# Stool metabolome of iron-loaded mice after 10 Gy total-body irradiation, positive-ion LC-MS

Iron dextran was infused intravenously to mimic transfusional iron overload, and the mice then received 10 Gy of caesium-137 gamma rays in two fractions three hours apart. Their stool is compared with stool from iron-loaded, unirradiated mice. High-dose irradiation damages the rapidly dividing intestinal epithelium and can change the gut microbiota, and both affect what appears in feces.

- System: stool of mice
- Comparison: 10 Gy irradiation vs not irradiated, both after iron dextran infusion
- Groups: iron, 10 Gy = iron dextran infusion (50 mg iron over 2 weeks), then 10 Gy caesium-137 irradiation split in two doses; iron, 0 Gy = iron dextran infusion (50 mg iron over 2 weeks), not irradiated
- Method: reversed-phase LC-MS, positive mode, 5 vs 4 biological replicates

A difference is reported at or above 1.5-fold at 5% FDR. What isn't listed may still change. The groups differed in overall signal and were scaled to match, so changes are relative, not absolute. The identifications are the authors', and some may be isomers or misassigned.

Of 65 compounds tested, 7 were higher and 4 lower in “iron, 10 Gy” than in “iron, 0 Gy”.

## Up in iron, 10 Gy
Spermidine: 6.7×, 5/5 agree, q=0.001; Adenosine: 2.9×, 5/5 agree, q=0.03; Uric acid: 2.6×, 5/5 agree, q=0.02; 6-Hydroxykynurenic acid: 2.5×, 5/5 agree, q=0.02; Guanine: 2.3×, 5/5 agree, q=0.02; CAR 4:0;DC: 2.1×, 5/5 agree, q=0.01; CAR 4:0: 1.9×, 5/5 agree, q=0.02.

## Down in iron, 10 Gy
Glutamic acid: 2.5×, 5/5 agree, q=0.02; 5-Oxoproline: 2.3×, 5/5 agree, q=0.02; 10-Formyldihydrofolic acid: 2.1×, 5/5 agree, q=0.03; CAR 3:0: 1.9×, 5/5 agree, q=0.02.

The polyamine spermidine rises most, and several purine metabolites also increase: adenosine, guanine and uric acid. Glutamate and 5-oxoproline (pyroglutamate), both linked to glutathione turnover, decrease.